== PG 18:2_20:4 ==

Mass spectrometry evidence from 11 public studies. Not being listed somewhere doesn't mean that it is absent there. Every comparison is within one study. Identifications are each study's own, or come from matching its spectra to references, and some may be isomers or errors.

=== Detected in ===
• liver (Mus musculus): 3 studies
• left ventricle (Homo sapiens): 2 studies
• inguinal adipose tissue (Mus musculus): 1 study
• heart (Mus musculus): 1 study
• liver tumor (Mus musculus): 1 study
• bone marrow-derived macrophages (Mus musculus): 1 study
• kidney (Rattus norvegicus): 1 study
• lung (Rattus norvegicus): 1 study

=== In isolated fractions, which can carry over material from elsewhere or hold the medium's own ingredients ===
• heart, mitochondria (Mus musculus): 1 study
• skeletal muscle, mitochondria (Mus musculus): 1 study

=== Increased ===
• liver of adult male mice; chronic 10% CCl4 vs olive oil control: 2.7-fold (n=6)

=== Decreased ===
• plasma of female mice with experimental autoimmune encephalomyelitis; lauric acid-rich diet vs normal chow, both with vehicle: 3-fold (n=9)